Prx2 – Peroxiredoxin 2, Drosophila melanogaster [Q9V3P0]

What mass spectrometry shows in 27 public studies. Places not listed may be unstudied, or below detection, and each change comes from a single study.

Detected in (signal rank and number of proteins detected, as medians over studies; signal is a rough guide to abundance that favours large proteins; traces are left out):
  preblastoderm embryo extract | #19 of 2500 (1 study)
  S2R+ cells | #38 of 4200 (1 study)
  embryo | #34 of 1600 (1 study)
  S2 cells | #35 of 1400 (1 study)
  prepupa | #79 of 6900 (1 study)
  S2 cells (Drosophila melanogaster with Cricket paralysis virus) | #32 of 750 (2 studies, 28 to 36)
  larva | #98 of 5100 (2 studies, 74 to 120)
  midgut | #69 of 1900 (2 studies, 62 to 76)
  head | #130 of 4600 (4 studies, 83 to 240)
  whole body | #160 of 3100 (3 studies, 160 to 220)
  testis | #270 of 5700 (1 study)
  flight muscle | #290 of 2200 (1 study)

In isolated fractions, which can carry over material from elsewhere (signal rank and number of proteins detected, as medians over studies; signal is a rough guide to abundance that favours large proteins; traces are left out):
  L2-4 cells, cytoplasm | #21 of 3300 (1 study)
  ovarian somatic cells, chromatin | #19 of 690 (1 study)
  L2-4 cells, membranes | #87 of 3900 (1 study)
  L2-4 cells, soluble nuclear extract | #110 of 3800 (1 study)
  L2-4 cells, chromatin | #120 of 3400 (1 study)
  brain, mitochondria | #110 of 2000 (1 study)
  embryo, nuclear matrix | #130 of 1300 (1 study)
  L2-4 cells, final pellet | #310 of 3300 (1 study)
  Kc167 cells, nucleus | #690 of 3600 (1 study)

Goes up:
  POLγ exonuclease-deficient mtDNA mutator vs tamas wild-type control [fat body of third instar Drosophila melanogaster larvae]: 2.3x (n=4)
  P. entomophila infection (16 h) vs uninfected [dissected guts of adult male Drosophila melanogaster]: 1.8x (n=5)
  P. entomophila infection (16 h) vs uninfected [dissected guts of adult female Drosophila melanogaster]: 1.9x (n=5)

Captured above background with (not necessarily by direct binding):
  catalytic-dead FLAG-HA-dSetDB1 pull-down vs control pull-down [anti-FLAG pull-downs from nuclear extracts of Drosophila melanogaster early embryos]: 2.2x (n=3)
  Golgi Mgat2-TurboID vs lacZ without TurboID [NeutrAvidin pull-downs of biotinylated proteins from fat body of Drosophila melanogaster larvae 0 h after wing imaginal disc ablation]: 2.9x (n=3)
  cytosolic V5-TurboID vs lacZ without TurboID [NeutrAvidin pull-downs of biotinylated proteins from fat body of Drosophila melanogaster larvae 0 h after wing imaginal disc ablation]: 4.3x (n=3)
  UV-crosslinked mimi RNA pull-down vs non-crosslinked control [mimi lncRNA antisense purification from heads of adult Drosophila melanogaster]: quantified only in UV crosslinked (n=4)
  Flag-Blanks pull-down vs untagged parental cells [anti-FLAG pull-downs from Drosophila melanogaster S2 cells]: quantified only in Flag-Blanks (n=3)